## At5g45670 GDSL esterase/lipase At5g45670, Arabidopsis thaliana

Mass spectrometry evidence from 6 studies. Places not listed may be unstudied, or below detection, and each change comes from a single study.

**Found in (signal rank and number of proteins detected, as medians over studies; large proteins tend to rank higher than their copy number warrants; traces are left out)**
- seed	rank 2400 of 7800 (1 study)
- whole plant	rank 3900 of 10000 (1 study)

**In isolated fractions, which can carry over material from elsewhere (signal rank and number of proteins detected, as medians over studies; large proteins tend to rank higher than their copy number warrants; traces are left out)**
- hypocotyl, cytosol	rank 670 of 2900 (1 study)

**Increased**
- imbibed (48 h) vs after-ripened seeds, monosomal fraction — seeds of Arabidopsis thaliana accession Col-0 — 11× (n=3)

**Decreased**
- cold acclimation vs non-acclimated — apoplastic cell wall-associated proteins extracted with CaCl2 from rosettes of Arabidopsis thaliana accession Col-0 — 1.9× (n=4)
- Cvi-0 vs Col-0, imbibed seeds, monosomal fraction — seeds of Arabidopsis thaliana accession Cvi-0 vs seeds of Arabidopsis thaliana accession Col-0 — 8.3× (n=3)
- 12 h white light vs 0 h (etiolated) — whole seedlings of Arabidopsis thaliana Col-0 grown 3 days in the dark — 2.1× (n=3)
- 24 h white light vs 0 h (etiolated) — whole seedlings of Arabidopsis thaliana Col-0 grown 3 days in the dark — 2.7× (n=3)
- 48 h white light vs 0 h (etiolated) — whole seedlings of Arabidopsis thaliana Col-0 grown 3 days in the dark — 2.9× (n=3)
- 72 h white light vs 0 h (etiolated) — whole seedlings of Arabidopsis thaliana Col-0 grown 3 days in the dark — 2.3× (n=3)
- 96 h white light vs 0 h (etiolated) — whole seedlings of Arabidopsis thaliana Col-0 grown 3 days in the dark — 2× (n=3)